# Dctn3 (Dynactin subunit 3), Mus musculus [Q9Z0Y1] (entries 1 to 164 of 328)

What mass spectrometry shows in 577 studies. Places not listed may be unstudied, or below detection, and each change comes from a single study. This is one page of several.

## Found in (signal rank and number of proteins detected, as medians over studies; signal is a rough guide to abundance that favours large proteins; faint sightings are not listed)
- primary neurons	#510 of 9200 (1 study)
- peripheral nerve	#510 of 2900 (1 study)
- glomerulus	#880 of 6200 (4 studies, 690 to 1100)
- lens fiber cells	#560 of 2300 (1 study)
- NSC-34 cells	#940 of 6300 (1 study)
- midbrain	#900 of 5100 (1 study)
- visceral adipose tissue	#1000 of 6300 (2 studies, 530 to 1600)
- cortical neurons	#1000 of 5200 (8 studies, middle half 790 to 1500)
- B16-F10 cells	#1200 of 7400 (1 study)
- subcutaneous adipose tissue	#1100 of 6200 (2 studies, 700 to 1600)
- cortical cultures	#940 of 4200 (1 study)
- ventral tegmental area	#830 of 3200 (1 study)
- neocortex	#1100 of 5100 (1 study)
- dorsal root ganglion	#1300 of 7900 (3 studies, 1100 to 2200)
- cortical astrocytes	#1200 of 6500 (1 study)
- striatum	#1200 of 5700 (7 studies, 810 to 2000)
- cerebellum	#1200 of 5700 (8 studies, middle half 930 to 1300)
- cortical cultures (Mus musculus with Human alphaherpesvirus 1)	#990 of 4100 (1 study)
- astrocytes	#1300 of 6200 (1 study)
- thalamus	#1500 of 8800 (1 study)
- olfactory bulb	#980 of 3600 (3 studies, 970 to 1400)
- frontal cortex	#1200 of 5400 (2 studies, 900 to 1500)
- alveolar macrophages	#1000 of 4000 (1 study)
- epididymal white adipose tissue	#1100 of 4800 (5 studies, 980 to 2300)
- splenic red pulp macrophages	#1300 of 6400 (1 study)
- sciatic nerve	#1200 of 5500 (6 studies, 760 to 2100)
- cultured microglia	#1400 of 7000 (1 study)
- bone marrow-derived macrophages	#1300 of 6100 (9 studies, middle half 1200 to 1600)
- prefrontal cortex	#1300 of 5600 (4 studies, 850 to 1800)
- cortex	#1100 of 4200 (3 studies, 980 to 1400)
- spinal cord	#1000 of 3300 (5 studies, 900 to 1500)
- brain	#1200 of 4700 (42 studies, middle half 950 to 1600)
- jejunum	#1300 of 5400 (3 studies, 1200 to 3100)
- peritoneal macrophages	#1500 of 6800 (1 study)
- skin fibroblasts	#1300 of 5400 (1 study)
- adipose tissue	#1400 of 6500 (1 study)
- cultured hippocampal neurons	#1200 of 4400 (1 study)
- embryonic cerebral cortex	#1400 of 6200 (2 studies, 860 to 2000)
- cardiomyocytes	#1400 of 5800 (2 studies, 1200 to 1600)
- hippocampal neurons	#1600 of 7300 (2 studies, 740 to 2400)
- pancreatic islets	#1400 of 5500 (5 studies, 950 to 3200)
- pancreatic cancer organoids	#1300 of 5100 (1 study)
- liver sinusoidal endothelial cells	#1500 of 6500 (1 study)
- iKras PDAC cells	#1400 of 5100 (1 study)
- lens	#1100 of 3100 (2 studies, 1000 to 1100)
- BV-2 cells	#1500 of 6000 (3 studies, 1400 to 1700)
- intestine	#1700 of 7600 (3 studies, 1200 to 2200)
- cerebral cortex	#1400 of 5000 (13 studies, middle half 1100 to 1800)
- gonadal white adipocytes	#1700 of 7600 (1 study)
- right atrium	#1500 of 5500 (2 studies, 1200 to 1800)
- right ventricle	#1400 of 4900 (3 studies, 1400 to 1900)
- thymus	#1800 of 7900 (2 studies, 1700 to 1900)
- muscle	#1200 of 3500 (1 study)
- AML12 cells	#1500 of 5800 (2 studies, 1500 to 1600)
- hippocampus	#1300 of 4300 (40 studies, middle half 910 to 1600)
- tenocytes	#1600 of 6200 (1 study)
- spinal cord stem cell cultures	#1400 of 4900 (1 study)
- left atrium	#1500 of 5300 (2 studies, 1100 to 1800)
- gonadal adipose tissue	#1600 of 6400 (1 study)
- neuroblastoma tumor	#1900 of 8200 (2 studies)
- medial prefrontal cortex	#1000 of 2400 (1 study)
- primary myoblasts	#1600 of 6000 (1 study)
- embryo head	#1800 of 7400 (1 study)
- hypothalamus	#1300 of 3900 (9 studies, middle half 1100 to 1700)
- late 2-cell embryo	#1500 of 5200 (2 studies, 1500 to 1600)
- late 1-cell embryo	#1500 of 5200 (2 studies, 1500 to 1600)
- C2C12 myotubes	#1300 of 3700 (4 studies, 370 to 1700)
- macrophages	#1600 of 5500 (2 studies)
- calvarial osteoblasts	#1500 of 4800 (1 study)
- nucleus accumbens	#1300 of 3600 (2 studies, 1100 to 1500)
- forebrain excitatory neurons	#1500 of 4700 (1 study)
- Neuro-2a cells	#1600 of 5200 (4 studies, 1200 to 2400)
- mast cells	#1800 of 6600 (1 study)
- microglia	#1700 of 6000 (9 studies, middle half 1500 to 1800)
- lung fibroblasts	#1900 of 7100 (1 study)
- aorta	#1500 of 4400 (3 studies, 1300 to 1600)
- oocytes	#1500 of 4700 (2 studies, 1500 to 1600)
- MEF cells	#1600 of 5100 (1 study)
- neural stem cells	#1800 of 6500 (2 studies, 1300 to 2300)
- MII oocytes	#1600 of 5200 (2 studies, 1400 to 1800)
- kidney tubules	#1800 of 6100 (2 studies, 1600 to 1900)
- left ventricle	#1600 of 4900 (4 studies, 1400 to 1800)
- subcutaneous white adipose tissue	#1800 of 6100 (3 studies, 1400 to 2200)
- stomach	#2000 of 7700 (3 studies, 1800 to 2600)
- spinal cord macrophages	#2100 of 8400 (1 study)
- cardiac outflow tract	#1800 of 6200 (1 study)
- inhibitory forebrain neurons	#1400 of 3800 (1 study)
- GT1-7 cells	#1400 of 3700 (1 study)
- pancreas	#2000 of 7000 (3 studies, 1700 to 2200)
- small cell lung cancer cells	#1800 of 5700 (1 study)
- retina	#1600 of 4500 (11 studies, middle half 1400 to 1900)
- heart	#1600 of 4400 (23 studies, middle half 1300 to 1800)
- lung	#1800 of 5800 (17 studies, middle half 1400 to 2500)
- hepatoma cells	#2200 of 8600 (1 study)
- embryonic fibroblasts	#1900 of 5900 (22 studies, middle half 1600 to 2200)
- B16 cells	#1800 of 5600 (1 study)
- Purkinje cells	#1300 of 2600 (1 study)
- NIH-3T3 cells	#1900 of 5800 (4 studies, 1400 to 2200)
- bone marrow	#2100 of 7600 (2 studies, 1900 to 2400)
- Paneth cells	#1700 of 4600 (1 study)
- heart left ventricle	#1700 of 4600 (4 studies, 860 to 2700)
- T-cell blasts	#1600 of 4100 (1 study)
- Paneth cells (Mus musculus with Salmonella enterica)	#1700 of 4600 (1 study)
- intestinal epithelial cells	#2100 of 7300 (1 study)
- blood basophils	#1500 of 3700 (1 study)
- large intestine	#2100 of 7300 (1 study)
- pancreatic epithelial cells	#1800 of 5400 (1 study)
- distal colon	#2000 of 6000 (1 study)
- bEnd.3 cells	#1900 of 5300 (2 studies, 1400 to 2400)
- spleen	#2200 of 7500 (9 studies, middle half 2100 to 2300)
- prostate	#1400 of 3100 (2 studies, 1300 to 1500)
- N9 microglia	#2000 of 6300 (1 study)
- alveolar type 2 cells	#1600 of 3700 (1 study)
- glomeruli	#2600 of 9700 (1 study)
- brain endothelial cells	#1700 of 4300 (5 studies, 1400 to 2400)
- corpus callosum	#1900 of 5100 (2 studies, 1500 to 2200)
- testis	#2000 of 5900 (7 studies, 1400 to 5300)
- γδT17 cells	#2000 of 6100 (1 study)
- sublingual gland	#1600 of 3900 (1 study)
- quadriceps muscle	#1800 of 4700 (2 studies, 1100 to 2500)
- soleus muscle	#1800 of 4900 (4 studies, 620 to 2200)
- proximal colon	#2000 of 5900 (1 study)
- ML-1 cells	#2200 of 7000 (1 study)
- submandibular gland	#1700 of 3900 (1 study)
- cortico-hippocampal neurons	#1600 of 3800 (1 study)
- brown adipose tissue	#1800 of 4700 (8 studies, middle half 1800 to 2100)
- synovial fluid cells	#1500 of 3100 (1 study)
- morula	#1800 of 4300 (2 studies, 1600 to 1900)
- gastrocnemius muscle	#1700 of 3800 (4 studies, 1500 to 1900)
- ileum	#2100 of 6100 (1 study)
- CD4+ T cells	#2300 of 7100 (7 studies, 1600 to 3900)
- circle of Willis	#1700 of 4000 (1 study)
- T cells	#2200 of 6100 (3 studies, 1700 to 3700)
- skeletal muscle	#1700 of 3800 (9 studies, middle half 1500 to 1700)
- back skin	#1700 of 3600 (1 study)
- mesangial cells	#1600 of 3500 (1 study)
- NCU10K cells	#1700 of 3600 (1 study)
- kidney glomerulus	#2600 of 8800 (1 study)
- CD8+ T cells	#2300 of 6800 (10 studies, middle half 2200 to 2800)
- Hepa 1-6 cells	#2200 of 6100 (2 studies, 1600 to 2800)
- motor cortex	#1300 of 2100 (1 study)
- Hoxb8-derived macrophages	#2000 of 5100 (2 studies, 1500 to 2600)
- diaphragm	#2200 of 6100 (1 study)
- lung tumor	#2100 of 5500 (1 study)
- kidney	#2200 of 5900 (16 studies, middle half 1900 to 2600)
- natural killer cells	#1900 of 4600 (2 studies, 1500 to 2300)
- bone marrow monocytes	#1800 of 4100 (1 study)
- brainstem	#2000 of 5000 (2 studies, 1400 to 2600)
- bone marrow-derived dendritic cells	#1600 of 3200 (1 study)
- round spermatids	#2200 of 6100 (2 studies, 1700 to 2800)
- cortical neurons (Mus musculus with West Nile virus)	#2000 of 4800 (1 study)
- mIMCD-3 cells	#2000 of 5100 (2 studies, 1300 to 2800)
- bone marrow-derived macrophages (Mus musculus with Mycobacterium avium)	#1300 of 2100 (1 study)
- mammary tumor cells	#1500 of 2800 (2 studies, 1400 to 1600)
- BMA3.1A7 cells	#2100 of 5500 (1 study)
- neural retina	#2300 of 6200 (2 studies, 2000 to 2600)
- cerebral microvessels	#1400 of 2300 (1 study)
- tail tendon	#1400 of 2300 (1 study)
- LLC cells	#2200 of 5500 (1 study)
- ovary	#2500 of 6900 (2 studies, 2200 to 2700)
- RAW264.7 cells (Mus musculus with Streptococcus suis)	#1600 of 2800 (1 study)
- skeletal muscle fibers	#1300 of 1800 (1 study)
- activated splenocytes	#2100 of 5000 (1 study)
- bone marrow neutrophils	#1800 of 3400 (1 study)